# Whole-cell proteome of Streptococcus pneumoniae clinical isolates from meningitis patients (1 to 256 of 1025)

Streptococcus pneumoniae was isolated from patients with bacterial meningitis whose cerebrospinal fluid contained neutrophil extracellular traps. The isolates were grown in Todd-Hewitt broth with yeast extract and choline, and proteins were identified against the reference strain TIGR4. Several isolates were analyzed, and their results are combined here.

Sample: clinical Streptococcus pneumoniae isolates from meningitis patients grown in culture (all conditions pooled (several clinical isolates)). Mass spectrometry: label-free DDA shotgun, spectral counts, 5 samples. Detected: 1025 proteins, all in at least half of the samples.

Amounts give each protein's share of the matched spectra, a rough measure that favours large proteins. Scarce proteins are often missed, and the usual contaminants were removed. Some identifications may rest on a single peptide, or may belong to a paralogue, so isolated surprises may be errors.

- Enolase (eno): 2.3%
- Elongation factor Tu (tuf): 1.8%
- Phosphoglycerate kinase (pgk): 1.4%
- Glyceraldehyde-3-phosphate dehydrogenase (gap): 1.3%
- Elongation factor G (fusA): 1.2%
- Chaperone protein DnaK (dnaK): 1.1%
- Elongation factor Ts (tsf): 0.86%
- Pyruvate kinase (pyk): 0.86%
- Aminopeptidase (pepN): 0.8%
- DNA-directed RNA polymerase subunit beta' (rpoC): 0.78%
- Large ribosomal subunit protein bL12 (rplL): 0.77%
- Pyruvate oxidase (spxB): 0.76%
- Stress response regulator gls24 homolog (SP_1804): 0.71%
- Fructose-bisphosphate aldolase (fba): 0.69%
- Aldehyde-alcohol dehydrogenase (adhE): 0.66%
- DNA-directed RNA polymerase subunit beta (rpoB): 0.63%
- Small ribosomal subunit protein uS13 (rpsM): 0.58%
- Chaperonin GroEL (groEL): 0.56%
- Ribosomal protein S1 (rpsA): 0.56%
- Large ribosomal subunit protein uL4 (rplD): 0.55%
- 2,3-bisphosphoglycerate-dependent phosphoglycerate mutase (gpmA): 0.52%
- Protein translocase subunit SecA 1 (secA1): 0.48%
- Large ribosomal subunit protein uL5 (rplE): 0.47%
- Small ribosomal subunit protein uS3 (rpsC): 0.44%
- Endopeptidase O (pepO): 0.44%
- Phosphoglucomutase (pgm): 0.44%
- Small ribosomal subunit protein uS2 (rpsB): 0.44%
- Trigger factor (tig): 0.42%
- Large ribosomal subunit protein bL20 (rplT): 0.42%
- ATP synthase subunit beta (atpD): 0.42%
- Large ribosomal subunit protein uL1 (rplA): 0.41%
- Phosphoenolpyruvate-protein phosphotransferase (ptsI): 0.41%
- Formate acetyltransferase (pfl): 0.4%
- Ribonucleoside-diphosphate reductase (nrdE): 0.4%
- Large ribosomal subunit protein uL10 (rplJ): 0.39%
- 6-phosphogluconate dehydrogenase, decarboxylating (gnd): 0.39%
- Large ribosomal subunit protein uL3 (rplC): 0.39%
- NADH oxidase (nox): 0.39%
- L-lactate dehydrogenase (ldh): 0.38%
- Lipoprotein (SP_0845): 0.38%
- Translation initiation factor IF-2 (infB): 0.38%
- Small ribosomal subunit protein uS4 (rpsD): 0.38%
- Serine protease, subtilase family (SP_0641): 0.37%
- Probable transketolase (tkt): 0.37%
- ATP-dependent 6-phosphofructokinase (pfkA): 0.37%
- Arginine--tRNA ligase (argS): 0.36%
- Alanine--tRNA ligase (alaS): 0.35%
- Alcohol dehydrogenase, zinc-containing (SP_2055): 0.35%
- Cell division protein FtsZ (ftsZ): 0.34%
- Adenylosuccinate synthetase (purA): 0.34%
- Large ribosomal subunit protein uL2 (rplB): 0.33%
- GMP synthase [glutamine-hydrolyzing] (guaA): 0.33%
- Beta-galactosidase (bgaA): 0.33%
- Polyribonucleotide nucleotidyltransferase (pnp): 0.33%
- Proline--tRNA ligase (proS): 0.33%
- Oligopeptide-binding protein AmiA (amiA): 0.32%
- Phosphoenolpyruvate carboxylase (ppc): 0.32%
- Foldase protein PrsA (prsA): 0.32%
- 3-oxoacyl-[acyl-carrier-protein] synthase 2 (fabF): 0.32%
- Oxidoreductase, pyridine nucleotide-disulfide, class I (SP_1588): 0.32%
- Pneumolysin (ply): 0.31%
- Glutamine--fructose-6-phosphate aminotransferase [isomerizing] (glmS): 0.31%
- Inosine-5'-monophosphate dehydrogenase (guaB): 0.31%
- Methionine--tRNA ligase (metG): 0.3%
- ATP-dependent zinc metalloprotease FtsH (ftsH): 0.3%
- Glutamate dehydrogenase (gdhA): 0.3%
- Isoleucine--tRNA ligase (ileS): 0.3%
- Valine--tRNA ligase (valS): 0.3%
- Small ribosomal subunit protein uS8 (rpsH): 0.3%
- L-lactate oxidase (lctO-2): 0.3%
- Beta-N-acetylhexosaminidase (strH): 0.29%
- Triosephosphate isomerase (tpiA): 0.29%
- Endolytic murein transglycosylase (mltG): 0.29%
- Small ribosomal subunit protein uS5 (rpsE): 0.28%
- Lysine--tRNA ligase (lysS): 0.28%
- ATP synthase subunit alpha (atpA): 0.28%
- PTS system mannose-specific EIIAB component (manL): 0.28%
- Glycine--tRNA ligase beta subunit (glyS): 0.28%
- DNA-directed RNA polymerase subunit alpha (rpoA): 0.27%
- Maltodextrin phosphorylase (malP): 0.27%
- Alpha-glycerophosphate oxidase (glpO): 0.27%
- Alcohol dehydrogenase (SP_0285): 0.27%
- Large ribosomal subunit protein bL17 (rplQ): 0.27%
- Glutamate--tRNA ligase (gltX): 0.26%
- Glutamine synthetase (glnA): 0.26%
- Glucose-6-phosphate isomerase (pgi): 0.26%
- Large ribosomal subunit protein uL13 (rplM): 0.26%
- DhaL domain-containing protein (SP_0443): 0.25%
- Asparagine--tRNA ligase (asnS): 0.25%
- UTP--glucose-1-phosphate uridylyltransferase (cap4C): 0.25%
- Carbamoyl phosphate synthase large chain (carB): 0.25%
- Aspartate--ammonia ligase (asnA): 0.24%
- Aspartokinase (SP_0413): 0.24%
- ABC transporter, ATP-binding protein (SP_2230): 0.24%
- PTS system, fructose specific IIABC components (SP_0877): 0.24%
- Glycerol-3-phosphate dehydrogenase [NAD(P)+] (gpsA): 0.24%
- Large ribosomal subunit protein uL22 (rplV): 0.24%
- Cell division protein FtsA (ftsA): 0.23%
- Septation ring formation regulator EzrA (ezrA): 0.23%
- DNA-binding protein HU (hup): 0.22%
- Aspartyl/glutamyl-tRNA(Asn/Gln) amidotransferase subunit B (gatB): 0.22%
- Probable nitronate monooxygenase (fabK): 0.22%
- Thioredoxin (trx): 0.22%
- Large ribosomal subunit protein bL19 (rplS): 0.22%
- Tyrosine--tRNA ligase (tyrS): 0.22%
- Aminopeptidase (pepC): 0.22%
- Transcription termination/antitermination protein NusA (nusA): 0.22%
- 3-oxoacyl-[acyl-carrier-protein] reductase (fabG): 0.22%
- Maltooligosaccharide ABC transporter solute-binding lipoprotein (malX): 0.22%
- Uracil phosphoribosyltransferase (upp): 0.22%
- Xaa-Pro dipeptidyl-peptidase (pepX): 0.22%
- Large ribosomal subunit assembly factor BipA (bipA): 0.22%
- Small ribosomal subunit protein uS17 (rpsQ): 0.22%
- Serine hydroxymethyltransferase (glyA): 0.21%
- Adenylosuccinate lyase (purB): 0.21%
- RTpeptides_NEW: 0.21%
- Capsular polysaccharide biosynthesis protein (SP_0103): 0.2%
- Large ribosomal subunit protein uL23 (rplW): 0.2%
- Small ribosomal subunit protein bS6 (rpsF): 0.2%
- Tagatose 1,6-diphosphate aldolase (lacD): 0.2%
- Dipeptidase (pepV): 0.2%
- Anaerobic ribonucleoside-triphosphate reductase (nrdD): 0.2%
- Threonine--tRNA ligase (thrS): 0.2%
- Amino acid ABC transporter, amino acid-binding protein/permease protein (SP_1241): 0.2%
- DNA gyrase subunit A (gyrA): 0.19%
- Ribonuclease J (rnj): 0.19%
- ATP-dependent Clp protease, ATP-binding subunit (SP_2194): 0.19%
- Catabolite control protein A (ccpA): 0.19%
- Protein RecA (recA): 0.19%
- Glutamyl-tRNA(Gln) amidotransferase subunit A (gatA): 0.19%
- Sugar ABC transporter, ATP-binding protein (msmK): 0.18%
- Phosphocarrier protein HPr (ptsH): 0.18%
- Large ribosomal subunit protein uL6 (rplF): 0.18%
- Ribose-phosphate pyrophosphokinase 1 (prs1): 0.18%
- Small ribosomal subunit protein uS19 (rpsS): 0.18%
- Leucine--tRNA ligase (leuS): 0.18%
- UDP-glucose 4-epimerase (galE-1): 0.18%
- Large ribosomal subunit protein uL11 (rplK): 0.18%
- Iron-compound ABC transporter, iron compound-binding protein (SP_1032): 0.18%
- UPF0371 protein SP_0341 (SP_0341): 0.18%
- Small ribosomal subunit protein uS7 (rpsG): 0.18%
- SPFH domain/Band 7 family (SP_2156): 0.18%
- Peptide chain release factor 3 (prfC): 0.17%
- NADP-dependent glyceraldehyde-3-phosphate dehydrogenase (gapN): 0.17%
- Aspartate--tRNA ligase (aspS): 0.17%
- DNA gyrase subunit B (gyrB): 0.17%
- Acetate kinase (ackA): 0.17%
- Adenylate kinase (adk): 0.17%
- Oligopeptide transport ATP-binding protein AmiF (amiF): 0.17%
- Phenylalanine--tRNA ligase beta subunit (pheT): 0.17%
- Homoserine dehydrogenase (hom): 0.17%
- ATP-dependent Clp protease ATP-binding subunit ClpE (clpE): 0.17%
- Phosphopentomutase (deoB): 0.17%
- DUF3042 domain-containing protein (SP_0670): 0.17%
- Phosphoglucosamine mutase (glmM): 0.17%
- PTS system, mannose-specific IID component (SP_0282): 0.17%
- Oligoendopeptidase F (pepF): 0.17%
- Large ribosomal subunit protein uL24 (rplX): 0.17%
- GTPase Obg (obg): 0.16%
- Oligoendopeptidase F (SP_1780): 0.16%
- CTP synthase (pyrG): 0.16%
- S-adenosylmethionine synthase (metK): 0.16%
- ATP-dependent Clp protease ATP-binding subunit ClpX (clpX): 0.16%
- Peptide chain release factor 1 (prfA): 0.16%
- tRNA uridine 5-carboxymethylaminomethyl modification enzyme MnmG (mnmG): 0.16%
- Elongation factor 4 (lepA): 0.16%
- Hypoxanthine-guanine phosphoribosyltransferase (hpt): 0.16%
- Glycerol kinase (glpK): 0.16%
- Biotin carboxylase (accC): 0.15%
- Cysteine--tRNA ligase (cysS): 0.15%
- Penicillin-binding protein 1A (ponA): 0.15%
- Small ribosomal subunit protein uS12 (rpsL): 0.15%
- Superoxide dismutase [Mn] (sodA): 0.15%
- Oligopeptide-binding protein AliA (aliA): 0.15%
- Malonyl CoA-acyl carrier protein transacylase (fabD): 0.15%
- Large ribosomal subunit protein uL16 (rplP): 0.15%
- DNA ligase (ligA): 0.15%
- DNA mismatch repair protein HexA (hexA): 0.15%
- tRNA uridine(34) hydroxylase (trhO): 0.15%
- Conserved domain protein (SP_1363): 0.15%
- Pseudouridine synthase (rluB): 0.15%
- Conserved domain protein (SP_1546): 0.15%
- Capsular polysaccharide biosynthesis protein (SP_1837): 0.15%
- Branched-chain amino acid ABC transporter, amino acid-binding protein (livJ): 0.15%
- Probable dihydroorotate dehydrogenase A (fumarate) (pyrDA): 0.15%
- Glucose-6-phosphate 1-dehydrogenase (zwf): 0.15%
- Nucleotide-binding protein SP_1566 (SP_1566): 0.15%
- Ribosome hibernation promoting factor (yfiA): 0.14%
- Phosphate-specific transport system accessory protein PhoU (SP_1395): 0.14%
- Glucan 1,6-alpha-glucosidase (dexB): 0.14%
- Oxidoreductase, aldo/keto reductase family (SP_1478): 0.14%
- Sugar ABC transporter, ATP-binding protein (SP_0846): 0.14%
- Serine--tRNA ligase (serS): 0.14%
- Transcription elongation factor GreA (greA): 0.14%
- Endo-beta-N-acetylglucosaminidase (SP_0498): 0.14%
- peptidylprolyl isomerase (SP_1538): 0.14%
- Nicotinate phosphoribosyltransferase (SP_1421): 0.14%
- Glutamyl-aminopeptidase (pepA): 0.14%
- Cof family protein (SP_1291): 0.14%
- Putative ribose-phosphate pyrophosphokinase 2 (prs2): 0.14%
- Small ribosomal subunit protein uS11 (rpsK): 0.14%
- RNA-binding protein KhpB (khpB): 0.14%
- Serine/threonine-protein kinase StkP (stkP): 0.14%
- ABC transporter, ATP-binding protein (SP_0770): 0.14%
- Non-heme iron-containing ferritin (SP_1572): 0.14%
- ATP-dependent DNA helicase (pcrA): 0.14%
- Ribosome-binding ATPase YchF (ychF): 0.14%
- Chaperone protein DnaJ (dnaJ): 0.14%
- DEAD-box ATP-dependent RNA helicase CshA (cshA): 0.14%
- Probable manganese-dependent inorganic pyrophosphatase (ppaC): 0.14%
- Threonine synthase (thrC): 0.14%
- GTPase Der (der): 0.13%
- Cell division protein DivIVA (divIVA): 0.13%
- Signal recognition particle protein (ffh): 0.13%
- Transcriptional regulator (SP_0908): 0.13%
- Peptidase T (pepT): 0.13%
- ABC transporter, substrate-binding protein (SP_0148): 0.13%
- Acetyl-coenzyme A carboxylase carboxyl transferase subunit beta (accD): 0.13%
- Peptidoglycan N-acetylglucosamine deacetylase A (pgdA): 0.13%
- Pullulanase (SP_1118): 0.13%
- DNA polymerase I (polA): 0.13%
- Oligopeptide transport ATP-binding protein AmiE (amiE): 0.13%
- D-alanine--D-alanine ligase (ddl): 0.13%
- Manganese ABC transporter substrate-binding lipoprotein PsaA (psaA): 0.13%
- Aminopeptidase PepS (pepS): 0.13%
- Global transcriptional regulator CodY (codY): 0.13%
- protein-serine/threonine phosphatase (SP_1733): 0.13%
- ABC-type quaternary amine transporter (proV): 0.13%
- tRNA-specific 2-thiouridylase MnmA (mnmA): 0.13%
- Proline dipeptidase (pepQ): 0.13%
- Dihydroxy-acid dehydratase (ilvD): 0.13%
- DNA topoisomerase 1 (topA): 0.13%
- Methionine aminopeptidase (map): 0.13%
- Lactose phosphotransferase system repressor (lacR-1): 0.12%
- Probable transcriptional regulatory protein SP_1922 (SP_1922): 0.12%
- Ribonuclease Y (rny): 0.12%
- Alpha-galactosidase (aga): 0.12%
- Serine protease (SP_2239): 0.12%
- Tagatose-6-phosphate kinase (SP_0876): 0.12%
- Oligopeptide transport system permease protein AmiC (amiC): 0.12%
- Beta sliding clamp (dnaN): 0.12%
- GMP reductase (guaC): 0.12%
- Carbohydrate ABC transporter substrate-binding protein (SP_0092): 0.12%
- Ribonucleoside-diphosphate reductase subunit beta (nrdF): 0.12%
- UDP-N-acetylmuramoylalanine--D-glutamate ligase (murD): 0.12%
- Large ribosomal subunit protein bL21 (rplU): 0.12%
- N-acetylglucosamine-6-phosphate deacetylase (nagA): 0.12%
- Phospho-2-dehydro-3-deoxyheptonate aldolase (SP_1700): 0.12%
- Co-chaperonin GroES (groES): 0.12%
- Large ribosomal subunit protein bL9 (rplI): 0.12%
- Sugar ABC transporter, sugar-binding protein (SP_1683): 0.12%
- Sugar ABC transporter, sugar-binding protein (rafE): 0.12%
- Transcription termination/antitermination protein NusG (nusG): 0.12%
- Choline kinase (pck): 0.12%
- Bifunctional protein GlmU (glmU): 0.12%
- Chromosomal replication initiator protein DnaA (dnaA): 0.12%

Glycolytic enzymes such as enolase, phosphoglycerate kinase and glyceraldehyde-3-phosphate dehydrogenase rank at the top together with translation elongation factors and chaperones, as expected for a fermentative streptococcus. Pyruvate oxidase (SpxB), which produces hydrogen peroxide in pneumococci, is also among the most abundant proteins. Because identifications were mapped to the TIGR4 reference, proteins specific to these isolates and missing from TIGR4 would not be detected.